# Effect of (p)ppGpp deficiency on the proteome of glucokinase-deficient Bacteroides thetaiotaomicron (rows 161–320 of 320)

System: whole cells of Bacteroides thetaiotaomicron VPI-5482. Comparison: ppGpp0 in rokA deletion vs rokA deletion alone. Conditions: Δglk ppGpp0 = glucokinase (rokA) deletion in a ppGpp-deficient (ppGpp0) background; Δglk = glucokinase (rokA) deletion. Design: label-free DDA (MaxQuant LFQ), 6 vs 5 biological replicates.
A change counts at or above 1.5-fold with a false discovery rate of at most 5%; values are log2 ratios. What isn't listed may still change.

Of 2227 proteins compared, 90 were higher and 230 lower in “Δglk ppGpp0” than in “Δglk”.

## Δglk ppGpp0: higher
Gene,Name,Log2 ratio,Replicates agreeing
BT_1300,DUF2764 domain-containing protein,+0.6,6/6
BT_3859,GxGYxY motif-containing protein,+0.6,6/6
BT_3520,SusD homolog,+0.6,5/5
BT_0925,"ABC transporter, ATP-binding protein",+0.6,6/6
mutS2,Endonuclease MutS2 (EC 3.1.-.-),+0.6,6/6
BT_2579,DUF2971 domain-containing protein,+0.6,6/6
purL,Phosphoribosylformylglycinamidine synthase,+0.6,6/6
BT_1038,Putative secreted endoglycosidase,+0.6,5/6
recA,Protein RecA,+0.6,6/6
secA,Protein translocase subunit SecA,+0.6,6/6

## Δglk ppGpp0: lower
Symbol,Protein name,Log2 ratio,Replicates agreeing
BT_3724,Cationic outer membrane protein,-1.0,6/6
mscL,Large-conductance mechanosensitive channel,-1.0,6/6
BT_0540,Putative exopolyphosphatase,-1.0,6/6
BT_0303,Putative patatin-like phospholipase,-1.0,6/6
BT_1452,Putative outer membrane protein,-1.0,6/6
BT_4677,PepSY_like domain-containing protein,-1.0,6/6
BT_3239,SusC homolog,-1.0,6/6
clpB,Chaperone protein ClpB,-1.0,6/6
BT_0727,Clostripain-related protein,-1.0,6/6
BT_0923,Putative periplasmic protein,-1.0,6/6
BT_2928,Ricin B-type lectin domain-containing protein,-1.0,4/4
rpsU,30S ribosomal protein S21,-1.0,6/6
BT_2756,Anaerobic C4-dicarboxylate transporter dcuB,-1.0,6/6
BT_4553,NAD-dependent epimerase/dehydratase,-1.0,6/6
BT_3569,SusC homolog,-1.0,6/6
BT_3238,SusD homolog,-0.9,6/6
BT_0284,Putative peptidoglycan binding protein (LPXTG motif),-0.9,6/6
BT_4128,Putative Sua5/yciO/yrdC family protein,-0.9,3/3
BT_0197,DUF2490 domain-containing protein,-0.9,4/4
BT_1006,Putative nitroreductase,-0.9,6/6
BT_1200,DUF4251 domain-containing protein,-0.9,6/6
BT_1008,Xylanase,-0.9,6/6
BT_2271,Haloacid dehalogenase-like hydrolase,-0.9,2/2
BT_3529,Aldose 1-epimerase (EC 5.1.3.3),-0.9,6/6
BT_4244,Peptidase M60 domain-containing protein,-0.9,6/6
BT_1576,Putative Pirin family protein,-0.9,6/6
BT_3443,YqeY-like protein,-0.9,6/6
BT_2267,Integrase protein,-0.9,6/6
BT_2040,Putative outer membrane efflux protein,-0.9,6/6
BT_0954,Putative outer membrane protein,-0.9,6/6
sucD,Succinate--CoA ligase,-0.9,6/6
BT_0542,"tRNA/rRNA methyltransferase, SpoU-like protein",-0.9,6/6
BT_3568,SusD homolog,-0.9,6/6
BT_0778,Polyphosphate kinase 2-like protein,-0.9,6/6
BT_2573,Glutamate/gamma-aminobutyrate anti-porter,-0.9,6/6
BT_0631a,Winged helix-turn-helix domain-containing protein,-0.9,6/6
BT_2046,Putative cardiolipin synthetase,-0.9,6/6
rpmC,Large ribosomal subunit protein uL29,-0.9,6/6
BT_2691,Methenyltetrahydrofolate cyclohydrolase,-0.9,6/6
BT_2773,Forkhead-associated protein-like protein,-0.9,4/4
BT_3971,Glutathione peroxidase,-0.9,6/6
BT_1542,Putative pyridine nucleotide-disulfide oxidoreductase,-0.9,6/6
BT_1501,Major outer membrane protein OmpA,-0.9,4/4
BT_0647,Thiamine phosphate pyrophosphorylase,-0.9,6/6
BT_0064,DUF5003 domain-containing protein,-0.9,6/6
BT_0673,NADP(H) oxidoreductase,-0.9,6/6
BT_1684,Acetyltransf_6 domain-containing protein,-0.9,6/6
BT_1453,L-lactate permease,-0.9,6/6
BT_1557,DUF4943 domain-containing protein,-0.9,3/3
BT_1554,Alanine dehydrogenase (EC 1.4.1.1),-0.9,6/6
sucC,Succinate--CoA ligase [ADP-forming] subunit beta,-0.8,6/6
BT_1367,"Hydrolase, metal-dependent",-0.8,5/6
BT_0884,Outer membrane efflux protein oprM,-0.8,6/6
BT_3925,Nucleoside diphosphate kinase,-0.8,6/6
rpmH,Large ribosomal subunit protein bL34,-0.8,2/2
BT_1659,Fructose-bisphosphate aldolase class I,-0.8,6/6
BT_1320,Phosphate-specific transport system accessory protein PhoU,-0.8,6/6
BT_0406,DUF3618 domain-containing protein,-0.8,6/6
BT_2438,OMP_b-brl domain-containing protein,-0.8,6/6
BT_1573,Porin-like protein,-0.8,6/6
BT_2560,SusC homolog,-0.8,6/6
rbfA,Ribosome-binding factor A,-0.8,6/6
BT_3673,TonB,-0.8,5/5
BT_1265,Two-component system response regulator,-0.8,2/2
BT_1016,Conserved protein with a conserved patatin-like phospholipase domain,-0.8,6/6
BT_2570,Glutamate decarboxylase (EC 4.1.1.15),-0.8,6/6
BT_1091,Cation-transporting ATPase pacS,-0.8,6/6
BT_3806,Translocation/assembly module TamB,-0.8,6/6
BT_2269,SusD homolog,-0.8,6/6
BT_3567,Periplasmic beta-glucosidase,-0.8,6/6
BT_3018,Putative mechano-sensitive ion channel,-0.8,6/6
BT_0309,Dihydrolipoyl dehydrogenase (EC 1.8.1.4),-0.8,6/6
BT_1908,Lipoprotein,-0.8,6/6
BT_3849,OstA-like_N domain-containing protein,-0.8,6/6
BT_2760,Corrinoid adenosyltransferase,-0.8,6/6
BT_0629,Mn2+ and Fe2+ transport protein,-0.8,4/4
BT_2663,Tetratricopeptide repeat family protein,-0.8,5/6
BT_1845,DNA alkylation repair protein,-0.8,6/6
BT_2757,L-asparaginase II,-0.8,6/6
BT_2812,Alkyl hydroperoxide reductase C (EC 1.11.1.26) (Peroxiredoxin) (Thioredoxin peroxidase),-0.8,6/6
BT_0585,"Flavin reductase-like, FMN-binding",-0.8,6/6
BT_0886,Putative cation efflux pump,-0.8,6/6
BT_2690,Histidine ammonia-lyase (EC 4.3.1.3),-0.8,6/6
BT_4480,Putative cell surface protein,-0.8,6/6
BT_1366,DUF3352 domain-containing protein,-0.8,6/6
BT_3566,Glycoamylase-like domain-containing protein,-0.8,6/6
BT_3778,Peptidase_C39_2 domain-containing protein,-0.8,5/5
BT_0914a,DUF4295 domain-containing protein,-0.7,6/6
BT_0786,Putative integral membrane protein,-0.7,5/5
BT_3527,"Alpha-1,2-mannosidase",-0.7,6/6
BT_1847,"Transcriptional regulator, AraC/XylS family",-0.7,6/6
BT_2693,glutamate formimidoyltransferase (EC 2.1.2.5),-0.7,6/6
BT_4195,Arc domain-containing protein,-0.7,4/5
BT_2559,SusD homolog,-0.7,4/4
BT_3743,DUF5018 domain-containing protein,-0.7,6/6
BT_2437,DUF4136 domain-containing protein,-0.7,6/6
BT_1448,Biotin carboxyl carrier protein,-0.7,6/6
BT_2923,"Two-component system sensor histidine kinase/response regulator, hybrid (One-component system)",-0.7,5/6
BT_0677,Thioredoxin (TRX),-0.7,6/6
BT_3367,Glycoside transferase family 4,-0.7,6/6
BT_1924,Putative metal-dependent hydrolase,-0.7,6/6
BT_2409,Putative TonB-dependent outer membrane protein,-0.7,6/6
BT_4744,Putative multiple inositol polyphosphate histidine phosphatase 1,-0.7,6/6
era,GTPase Era,-0.7,6/6
BT_3115,Putative proline dehydrogenase/delta-1-pyrroline-5-carboxylate dehydraogenase,-0.7,6/6
BT_1118,SusD homolog,-0.7,6/6
BT_2030,Rpn family recombination-promoting nuclease/putative transposase,-0.7,6/6
nfo,Probable endonuclease 4,-0.7,6/6
BT_3807,Putative outer membrane protein,-0.7,6/6
BT_4212,Putative LemA protein,-0.7,6/6
BT_1023,Putative pectate lyase,-0.7,6/6
BT_2566,HIT family protein,-0.7,6/6
BT_3688,Putative acetyltransferase,-0.7,6/6
BT_2268,SusC homolog,-0.7,6/6
dnaK,Chaperone protein DnaK,-0.7,5/6
BT_2758,Phosphate-selective porin O and P,-0.7,6/6
hutU,Urocanate hydratase (Urocanase) (EC 4.2.1.49) (Imidazolonepropionate hydrolase),-0.7,6/6
BT_0382,Capsular polysaccharide biosynthesis protein Cps4K,-0.7,6/6
BT_0805,Putative membrane protein,-0.7,5/6
BT_3368,Glycoside transferase family 4,-0.7,6/6
BT_1911,7-alpha-hydroxysteroid dehydrogenase,-0.7,6/6
BT_3803,Putative zinc protease,-0.7,6/6
BT_2086,Choloylglycine hydrolase,-0.7,6/6
BT_4698,DUF488 family protein,-0.7,6/6
BT_3898,TonB,-0.7,6/6
BT_2695,FecR domain-containing protein,-0.6,6/6
BT_4214,Hydrolase of the alpha/beta superfamily,-0.6,6/6
BT_3896,TonB,-0.6,2/2
BT_0885,Putative cation efflux pump,-0.6,6/6
tal,Probable transaldolase,-0.6,6/6
BT_4554,Purine nucleoside phosphorylase II,-0.6,6/6
BT_2082,OMP_b-brl_2 domain-containing protein,-0.6,6/6
BT_2233,DUF4834 family protein,-0.6,6/6
hutI,Imidazolonepropionase,-0.6,6/6
BT_0106,Riboflavin biosynthesis protein RibD-like protein,-0.6,6/6
BT_0156,Transcriptional regulator,-0.6,5/5
BT_2574,Two-component system sensor histidine kinase,-0.6,4/4
BT_p548222,Lipoprotein,-0.6,6/6
BT_1439,SusD homolog,-0.6,6/6
BT_1066,DUF3575 domain-containing protein,-0.6,6/6
BT_4245,DUF1735 domain-containing protein,-0.6,4/4
BT_1841,Neutral zinc metallopeptidase,-0.6,4/4
BT_1209,Cytochrome D ubiquinol oxidase subunit II,-0.6,6/6
BT_3847,Peptidyl-prolyl cis-trans isomerase,-0.6,6/6
BT_0747,Putative phosphatidylinositol-4-phosphate 5-kinase,-0.6,6/6
BT_2830,DNA-binding protein HU-beta,-0.6,6/6
BT_1292,Thiol:disulfide interchange protein,-0.6,6/6
BT_3449,Rod shape-determining protein rodA,-0.6,6/6
BT_3901a,Conserved hypothetical membrane protein,-0.6,6/6
BT_1440,SusC homolog,-0.6,6/6